Predicted gene 6871 (Gm6871) in Mus musculus

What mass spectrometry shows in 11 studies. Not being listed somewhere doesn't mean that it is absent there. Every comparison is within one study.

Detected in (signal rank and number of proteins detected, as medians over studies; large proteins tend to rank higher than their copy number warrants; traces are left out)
  embryonic stem cells — no. 2700 of 5200 (7 studies, 2300 to 3700)
  gastruloids — no. 3000 of 5000 (1 study)
  pluripotent stem cells — no. 3600 of 7000 (1 study)

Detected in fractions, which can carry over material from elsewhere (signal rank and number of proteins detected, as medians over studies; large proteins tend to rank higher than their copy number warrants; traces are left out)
  embryonic stem cells, chromatin — no. 780 of 7900 (1 study)

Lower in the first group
  mouse EPP2 pancreatic cancer cells with doxycycline-induced Cas9; 50 nM rapamycin (40 h) vs DMSO in Elp3 knockout cells: 2.7-fold (n=5)
  mouse embryonic stem cell-derived gastruloids; 72 h vs 0 h: 1.7-fold (n=3)
  mouse embryonic stem cell-derived gastruloids; 96 h vs 0 h: 2-fold (n=3)
  mouse embryonic stem cell-derived gastruloids; 120 h vs 0 h: 3.6-fold (n=3)